Gallus gallus Peptidylprolyl isomerase (FKBP25)

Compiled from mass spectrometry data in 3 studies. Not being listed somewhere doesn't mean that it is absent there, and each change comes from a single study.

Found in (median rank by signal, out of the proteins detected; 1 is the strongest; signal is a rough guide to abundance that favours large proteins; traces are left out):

- skeletal muscle	rank 200 of 1000 (1 study)
- DT40 cells	rank 510 of 6100 (1 study)
- breast muscle	rank 280 of 1300 (1 study)
- liver	rank 300 of 1200 (1 study)